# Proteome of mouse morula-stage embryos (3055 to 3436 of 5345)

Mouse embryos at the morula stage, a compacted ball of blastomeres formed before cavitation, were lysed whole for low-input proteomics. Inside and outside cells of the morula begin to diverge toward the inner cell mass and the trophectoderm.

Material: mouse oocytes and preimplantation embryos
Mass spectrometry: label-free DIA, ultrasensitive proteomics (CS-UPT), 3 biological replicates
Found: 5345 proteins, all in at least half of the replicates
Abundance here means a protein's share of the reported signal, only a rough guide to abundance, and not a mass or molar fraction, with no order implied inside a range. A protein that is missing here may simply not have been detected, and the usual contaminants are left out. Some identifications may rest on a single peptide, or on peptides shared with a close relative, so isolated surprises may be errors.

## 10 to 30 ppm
symbol	protein_name
Aak1	AP2-associated protein kinase 1
Abcc1	Multidrug resistance-associated protein 1
Actn3	Alpha-actinin-3
Add3	Gamma-adducin
Adgrg1	Adhesion G-protein coupled receptor G1
Afap1l2	Actin filament-associated protein 1-like 2
Afg2a	ATPase family gene 2 protein homolog A
Agk	Acylglycerol kinase, mitochondrial
Ago3	Protein argonaute-3
Aktip	AKT-interacting protein
Alg10b	Dol-P-Glc:Glc(2)Man(9)GlcNAc(2)-PP-Dol alpha-1,2-glucosyltransferase
Alg13	UDP-N-acetylglucosamine transferase subunit ALG13
Alg5	Dolichyl-phosphate beta-glucosyltransferase
Amfr	E3 ubiquitin-protein ligase AMFR
Anp32e	Acidic leucine-rich nuclear phosphoprotein 32 family member E
Ap2a2	AP-2 complex subunit alpha-2
Ap3d1	AP-3 complex subunit delta-1
Arfgef1	Brefeldin A-inhibited guanine nucleotide-exchange protein 1
Arhgap28	Rho GTPase-activating protein 28
Asz1	Ankyrin repeat, SAM and basic leucine zipper domain-containing protein 1
Atox1	Copper transport protein ATOX1
Atp11c	Phospholipid-transporting ATPase 11C
Atp5mk	ATP synthase F(0) complex subunit k, mitochondrial
Atp6v0a2	V-type proton ATPase 116 kDa subunit a 2
Bag3	BAG family molecular chaperone regulator 3
Baiap2	BAR/IMD domain-containing adapter protein 2
Bend3	BEN domain-containing protein 3
Bnip3	BCL2/adenovirus E1B 19 kDa protein-interacting protein 3
Brat1	Integrator complex assembly factor BRAT1
Brca2	Breast cancer type 2 susceptibility protein homolog
Bub1	Mitotic checkpoint serine/threonine-protein kinase BUB1
Bud23	18S rRNA (guanine-N(7))-methyltransferase
Carnmt1	Carnosine N-methyltransferase
Cbx3	Chromobox protein homolog 3
Ccdc25	Coiled-coil domain-containing protein 25
Ccdc47	PAT complex subunit CCDC47
Ccdc86	Coiled-coil domain-containing protein 86
Ccdc9	Coiled-coil domain-containing protein 9
Ccna2	Cyclin-A2
Ccnb1	G2/mitotic-specific cyclin-B1
Ccnk	Cyclin-K
Cdc37l1	Hsp90 co-chaperone Cdc37-like 1
Cdc6	Cell division control protein 6 homolog
Cers5	Ceramide synthase 5
Chlsn	Cholesin
Ckmt1	Creatine kinase U-type, mitochondrial
Clcc1	Chloride channel CLIC-like protein 1
Clip2	CAP-Gly domain-containing linker protein 2
Cmtm4	CKLF-like MARVEL transmembrane domain-containing protein 4
Cog2	Conserved oligomeric Golgi complex subunit 2
Commd2	COMM domain-containing protein 2
Coq3	Ubiquinone biosynthesis O-methyltransferase, mitochondrial
Cpsf6	Cleavage and polyadenylation specificity factor subunit 6
Creld2	Protein disulfide isomerase Creld2
Csk	Tyrosine-protein kinase CSK
Ctnnbl1	Beta-catenin-like protein 1
Ctr9	RNA polymerase-associated protein CTR9 homolog
Cttnbp2nl	CTTNBP2 N-terminal-like protein
Cuta	Protein CutA
Cyb5r1	NADH-cytochrome b5 reductase 1
D7Ertd443e	(E2-independent) E3 ubiquitin-conjugating enzyme FATS
Dclk1	Serine/threonine-protein kinase DCLK1
Dctd	Deoxycytidylate deaminase
Ddx20	Probable ATP-dependent RNA helicase DDX20
Ddx31	ATP-dependent DNA helicase DDX31
Ddx4	ATP-dependent RNA helicase DDX4
Ddx51	ATP-dependent RNA helicase DDX51
Decr1	2,4-dienoyl-CoA reductase [(3E)-enoyl-CoA-producing], mitochondrial
Decr2	Peroxisomal 2,4-dienoyl-CoA reductase [(3E)-enoyl-CoA-producing]
Dhrs3	Short-chain dehydrogenase/reductase 3
Dhx36	ATP-dependent DNA/RNA helicase DHX36
Dipk1a	Divergent protein kinase domain 1A
Dnajb14	DnaJ homolog subfamily B member 14
Dnal4	Dynein axonemal light chain 4
Dnlz	DNL-type zinc finger protein
Dph1	2-(3-amino-3-carboxypropyl)histidine synthase subunit 1
Dynlrb1	Dynein light chain roadblock-type 1
Edc3	Enhancer of mRNA-decapping protein 3
Eif1	Eukaryotic translation initiation factor 1
Eif2d	Eukaryotic translation initiation factor 2D
Eif3k	Eukaryotic translation initiation factor 3 subunit K
Eif4e1b	Eukaryotic translation initiation factor 4E type 1B
Eipr1	EARP and GARP complex-interacting protein 1
Eloa	Elongin-A
Elp1	Elongator complex protein 1
Epg5	Ectopic P granules protein 5 homolog
Eps8	Epidermal growth factor receptor kinase substrate 8
Eral1	GTPase Era, mitochondrial
Erlec1	Endoplasmic reticulum lectin 1
Esf1	ESF1 homolog
Esrp1	Epithelial splicing regulatory protein 1
Exoc8	Exocyst complex component 8
Exosc8	Exosome complex component RRP43
Faim	Fas apoptotic inhibitory molecule 1
Fam221a	Protein FAM221A
Fam76a	Protein FAM76A
Far1	Fatty acyl-CoA reductase 1
Fbxo22	F-box only protein 22
Fbxo38	F-box only protein 38
Fbxo6	F-box only protein 6
Flot1	Flotillin-1
Fnbp4	Formin-binding protein 4
Fntb	Protein farnesyltransferase subunit beta
Frg1	Protein FRG1
Fth1	Ferritin heavy chain
Fyco1	FYVE and coiled-coil domain-containing protein 1
Gabpb1	GA-binding protein subunit beta-1
Galk2	N-acetylgalactosamine kinase
Gba1	Lysosomal acid glucosylceramidase
Gcc2	GRIP and coiled-coil domain-containing protein 2
Gch1	GTP cyclohydrolase 1
Gdi1	Rab GDP dissociation inhibitor alpha
Get4	Golgi to ER traffic protein 4 homolog
Gfm2	Ribosome-releasing factor 2, mitochondrial
Gipc1	PDZ domain-containing protein GIPC1
Git1	ARF GTPase-activating protein GIT1
Gmppa	Mannose-1-phosphate guanylyltransferase regulatory subunit alpha
Gnai2	Guanine nucleotide-binding protein G(i) subunit alpha-2
Gnai3	Guanine nucleotide-binding protein G(i) subunit alpha-3
Gnl3l	Guanine nucleotide-binding protein-like 3-like protein
Golga4	Golgin subfamily A member 4
Golph3l	Golgi phosphoprotein 3-like
Gosr1	Golgi SNAP receptor complex member 1
Gpc4	Glypican-4
Grsf1	G-rich sequence factor 1
Gsdma	Gasdermin-A
Gtf2i	General transcription factor II-I
Gtf3c2	General transcription factor 3C polypeptide 2
H2bc12	Histone H2B type 1-K
H2bc26/H2bu2	Histone H2B type 3-B
Hagh	Hydroxyacylglutathione hydrolase, mitochondrial
Haus8	HAUS augmin-like complex subunit 8
Hccs	Holocytochrome c-type synthase
Hdac2	Histone deacetylase 2
Hells	Lymphocyte-specific helicase
Herc4	Probable E3 ubiquitin-protein ligase HERC4
Hibch	3-hydroxyisobutyryl-CoA hydrolase, mitochondrial
Higd1a	HIG1 domain family member 1A, mitochondrial
Hnrnpll	Heterogeneous nuclear ribonucleoprotein L-like
Hook3	Protein Hook homolog 3
Hpcal1	Hippocalcin-like protein 1
Htatip2	Protein HTATIP2
Htatsf1	17S U2 SnRNP complex component HTATSF1
Ing5	Inhibitor of growth protein 5
Inpp5k	Inositol polyphosphate 5-phosphatase K
Ints9	Integrator complex subunit 9
Iscu	Iron-sulfur cluster assembly enzyme ISCU
Isy1	Pre-mRNA-splicing factor ISY1 homolog
Itpk1	Inositol-tetrakisphosphate 1-kinase
Itpkc	Inositol-trisphosphate 3-kinase C
Itpr1	Inositol 1,4,5-trisphosphate-gated calcium channel ITPR1
Jam3	Junctional adhesion molecule C
Katna1	Katanin p60 ATPase-containing subunit A1
Kdm1a	Lysine-specific histone demethylase 1A
Keap1	Kelch-like ECH-associated protein 1
Khdc4	KH homology domain-containing protein 4
Kif20b	Kinesin-like protein KIF20B
Knstrn	Small kinetochore-associated protein
Kras	GTPase KRas
Krt19	Keratin, type I cytoskeletal 19
Ksr1	Kinase suppressor of Ras 1
Lhpp	Phospholysine phosphohistidine inorganic pyrophosphate phosphatase
Lpcat1	Lysophosphatidylcholine acyltransferase 1
Luc7l2	Putative RNA-binding protein Luc7-like 2
Lzic	Protein LZIC
Magt1	Dolichyl-diphosphooligosaccharide--protein glycosyltransferase subunit MAGT1
Map1s	Microtubule-associated protein 1S
Map2k7	Dual specificity mitogen-activated protein kinase kinase 7
Med20	Mediator of RNA polymerase II transcription subunit 20
Med23	Mediator of RNA polymerase II transcription subunit 23
Med24	Mediator of RNA polymerase II transcription subunit 24
Memo1	Protein MEMO1
Metap1d	Methionine aminopeptidase 1D, mitochondrial
Mettl13	eEF1A lysine and N-terminal methyltransferase
Mfap1a/Mfap1b	Microfibrillar-associated protein 1A
Mfsd1	Lysosomal dipeptide transporter MFSD1
Mia3	Transport and Golgi organization protein 1 homolog
Mib1	E3 ubiquitin-protein ligase MIB1
Mid1	E3 ubiquitin-protein ligase Midline-1
Mipep	Mitochondrial intermediate peptidase
Morf4l2	Mortality factor 4-like protein 2
Mpdz	Multiple PDZ domain protein
Mri1	Methylthioribose-1-phosphate isomerase
Mrpl17	Large ribosomal subunit protein bL17m
Mrpl28	Large ribosomal subunit protein bL28m
Mrpl39	Large ribosomal subunit protein mL39
Mrpl4	Large ribosomal subunit protein uL4m
Mrpl41	Large ribosomal subunit protein mL41
Mrpl46	Large ribosomal subunit protein mL46
Mrpl51	Large ribosomal subunit protein mL51
Mrpl54	Large ribosomal subunit protein mL54
Mrps18b	Small ribosomal subunit protein mS40
Mrps22	Small ribosomal subunit protein mS22
Mrps24	Small ribosomal subunit protein uS3m
Msrb3	Methionine-R-sulfoxide reductase B3, mitochondrial
Mtfr1l	Mitochondrial fission regulator 1-like
Mtres1	Mitochondrial transcription rescue factor 1
Myh14	Myosin-14
Ncoa3	Nuclear receptor coactivator 3
Ndrg4	Protein NDRG4
Ndufb9	NADH dehydrogenase [ubiquinone] 1 beta subcomplex subunit 9
Ndufs5	NADH dehydrogenase [ubiquinone] iron-sulfur protein 5
Ndufv2	NADH dehydrogenase [ubiquinone] flavoprotein 2, mitochondrial
Ngef	Ephexin-1
Nhp2	H/ACA ribonucleoprotein complex subunit 2
Nmd3	60S ribosomal export protein NMD3
Nol6	Nucleolar protein 6
Nop16	Nucleolar protein 16
Nop9	Nucleolar protein 9
Nosip	Nitric oxide synthase-interacting protein
Nrbf2	Nuclear receptor-binding factor 2
Nsa2	Ribosome biogenesis protein NSA2 homolog
Nt5c	5'(3')-deoxyribonucleotidase, cytosolic type
Nucks1	Nuclear ubiquitous casein and cyclin-dependent kinase substrate 1
Nudcd1	NudC domain-containing protein 1
Nudt4	Diphosphoinositol polyphosphate phosphohydrolase 2
Nufip1	FMR1-interacting protein NUFIP1
Numb	Protein numb homolog
Nup62	Nuclear pore glycoprotein p62
Nxn	Nucleoredoxin
Odr4	Protein odr-4 homolog
Oosp3	Oocyte-secreted protein 3
Oxr1	Oxidation resistance protein 1
Paat	ATPase PAAT
Paf1	RNA polymerase II-associated factor 1 homolog
Pcnt	Pericentrin
Pdcd11	Protein RRP5 homolog
Pepd	Xaa-Pro dipeptidase
Pex3	Peroxisomal biogenesis factor 3
Phyhipl	Phytanoyl-CoA hydroxylase-interacting protein-like
Piwil1	Piwi-like protein 1
Plcd1	1-phosphatidylinositol 4,5-bisphosphate phosphodiesterase delta-1
Pmvk	Phosphomevalonate kinase
Pold2	DNA polymerase delta subunit 2
Polr1e	DNA-directed RNA polymerase I subunit RPA49
Polr1h	DNA-directed RNA polymerase I subunit RPA12
Polr2e	DNA-directed RNA polymerases I, II, and III subunit RPABC1
Polr2l	DNA-directed RNA polymerases I, II, and III subunit RPABC5
Pou5f1	POU domain, class 5, transcription factor 1
Ppfibp2	Liprin-beta-2
Ppig	Peptidyl-prolyl cis-trans isomerase G
Ppp4r2	Serine/threonine-protein phosphatase 4 regulatory subunit 2
Ppt2	Lysosomal thioesterase PPT2
Prep	Prolyl endopeptidase
Prkar2a	cAMP-dependent protein kinase type II-alpha regulatory subunit
Prmt3	Protein arginine N-methyltransferase 3
Prpf4	U4/U6 small nuclear ribonucleoprotein Prp4
Prrc2a	Protein PRRC2A
Pspc1	Paraspeckle component 1
Psrc1	Proline/serine-rich coiled-coil protein 1
Pstpip1	Proline-serine-threonine phosphatase-interacting protein 1
Ptp4a2	Protein tyrosine phosphatase type IVA 2
Ptpn12	Tyrosine-protein phosphatase non-receptor type 12
Pura	Transcriptional activator protein Pur-alpha
Q8VCE4	Uncharacterized protein C9orf40 homolog
Rab3il1	Guanine nucleotide exchange factor for Rab-3A
Rab4a	Ras-related protein Rab-4A
Rab8b	Ras-related protein Rab-8B
Rabgap1	Rab GTPase-activating protein 1
Raf1	RAF proto-oncogene serine/threonine-protein kinase
Rbm15	RNA-binding protein 15
Rbm4b	RNA-binding protein 4B
Rbpms2	RNA-binding protein with multiple splicing 2
Rexo4	RNA exonuclease 4
Rfc1	Replication factor C subunit 1
Rfc5	Replication factor C subunit 5
Rimklb	Beta-citrylglutamate synthase B
Riox1	Ribosomal oxygenase 1
Rlim	E3 ubiquitin-protein ligase RLIM
Rnf14	E3 ubiquitin-protein ligase RNF14
Rnf170	E3 ubiquitin-protein ligase RNF170
Rnpep	Aminopeptidase B
Rps6kb2	Ribosomal protein S6 kinase beta-2
Rreb1	Ras-responsive element-binding protein 1
Rrp7a	Ribosomal RNA-processing protein 7 homolog A
Rtf1	RNA polymerase-associated protein RTF1 homolog
Rtn4ip1	NAD(P)H oxidoreductase RTN4IP1, mitochondrial
Sar1b	Small COPII coat GTPase SAR1B
Saraf	Store-operated calcium entry-associated regulatory factor
Sardh	Sarcosine dehydrogenase, mitochondrial
Scrn2	Secernin-2
Sec62	Translocation protein SEC62
Sec63	Translocation protein SEC63 homolog
Selenoo	Protein adenylyltransferase SelO, mitochondrial
Serpinb6	Serpin B6
Setd6	N-lysine methyltransferase SETD6
Sf3b4	Splicing factor 3B subunit 4
Sf3b5	Splicing factor 3B subunit 5
Shmt1	Serine hydroxymethyltransferase, cytosolic
Shroom2	Protein Shroom2
Sil1	Nucleotide exchange factor SIL1
Sirt2	NAD-dependent protein deacetylase sirtuin-2
Slain1	SLAIN motif-containing protein 1
Slain2	SLAIN motif-containing protein 2
Slc12a6	Solute carrier family 12 member 6
Slc25a13	Electrogenic aspartate/glutamate antiporter SLC25A13, mitochondrial
Slc25a14	Brain mitochondrial carrier protein 1
Slc25a48	Solute carrier family 25 member 48
Slc2a1	Solute carrier family 2, facilitated glucose transporter member 1
Slc35a2	UDP-galactose translocator
Slc35f2	Solute carrier family 35 member F2
Slc6a9	Sodium- and chloride-dependent glycine transporter 1
Slc7a5	Large neutral amino acids transporter small subunit 1
Slc9a8	Sodium/hydrogen exchanger 8
Smarca2	SWI/SNF-related matrix-associated actin-dependent regulator of chromatin subfamily A member 2
Smg8	Nonsense-mediated mRNA decay factor SMG8
Snap29	Synaptosomal-associated protein 29
Snrnp40	U5 small nuclear ribonucleoprotein 40 kDa protein
Snupn	Snurportin-1
Snx11	Sorting nexin-11
Snx4	Sorting nexin-4
Spcs3	Signal peptidase complex subunit 3
Specc1l	Cytospin-A
Spg21	Maspardin
Srfbp1	Serum response factor-binding protein 1
Stag2	Cohesin subunit SA-2
Stau1	Double-stranded RNA-binding protein Staufen homolog 1
Stk38	Serine/threonine-protein kinase 38
Stk4	Serine/threonine-protein kinase 4
Stmn3	Stathmin-3
Synj2bp	Synaptojanin-2-binding protein
Taf1c	TATA box-binding protein-associated factor RNA polymerase I subunit C
Tbc1d10a	TBC1 domain family member 10A
Tbc1d23	TBC1 domain family member 23
Tbcb	Tubulin-folding cofactor B
Tdpoz4	TD and POZ domain-containing protein 4
Tenm4	Teneurin-4
Tex2	Testis-expressed protein 2
Tex264	Testis-expressed protein 264 homolog
Thoc2	THO complex subunit 2
Thoc5	THO complex subunit 5 homolog
Timm29	Mitochondrial import inner membrane translocase subunit Tim29
Timmdc1	Complex I assembly factor TIMMDC1, mitochondrial
Tma16	Translation machinery-associated protein 16
Tmed3	Transmembrane emp24 domain-containing protein 3
Tmem230	Transmembrane protein 230
Tmem43	Transmembrane protein 43
Tom1	Target of Myb1 membrane trafficking protein
Tomm22	Mitochondrial import receptor subunit TOM22 homolog
Tpm1	Tropomyosin alpha-1 chain
Traf2	TNF receptor-associated factor 2
Trappc2l	Trafficking protein particle complex subunit 2-like protein
Trim25	E3 ubiquitin/ISG15 ligase TRIM25
Triobp	TRIO and F-actin-binding protein
Trip10	Cdc42-interacting protein 4
Triqk	Triple QxxK/R motif-containing protein
Trir	Telomerase RNA component interacting RNase
Trmt5	tRNA (guanine(37)-N(1))-methyltransferase
Trrap	Transformation/transcription domain-associated protein
Tsfm	Elongation factor Ts, mitochondrial
Tspan6	Tetraspanin-6
Tulp3	Tubby-related protein 3
Txn2	Thioredoxin, mitochondrial
Txndc12	Thioredoxin domain-containing protein 12
Txndc2	Thioredoxin domain-containing protein 2
Ubac2	Ubiquitin-associated domain-containing protein 2
Ugcg	Ceramide glucosyltransferase
Usp30	Ubiquitin carboxyl-terminal hydrolase 30
Usp36	Ubiquitin carboxyl-terminal hydrolase 36
Utp15	U3 small nucleolar RNA-associated protein 15 homolog
Vcpkmt	Protein N-lysine methyltransferase METTL21D
Vipas39	Spermatogenesis-defective protein 39 homolog
Vps13a	Intermembrane lipid transfer protein VPS13A
Vps13c	Intermembrane lipid transfer protein VPS13C
Vps50	Syndetin
Vrk1	Serine/threonine-protein kinase VRK1
Washc1	WASH complex subunit 1
Washc5	WASH complex subunit 5
Wdr11	WD repeat-containing protein 11
Wdr3	WD repeat-containing protein 3
Wdr45	WD repeat domain phosphoinositide-interacting protein 4
Wdr45b	WD repeat domain phosphoinositide-interacting protein 3
Wdr47	WD repeat-containing protein 47
Wdr70	WD repeat-containing protein 70
Wdr91	WD repeat-containing protein 91
Xpo4	Exportin-4
Yeats4	YEATS domain-containing protein 4
Zc2hc1a	Zinc finger C2HC domain-containing protein 1A
Zc3hc1	Zinc finger C3HC-type protein 1
Zcchc8	Zinc finger CCHC domain-containing protein 8
Zmym4	Zinc finger MYM-type protein 4
Znf830	Zinc finger protein 830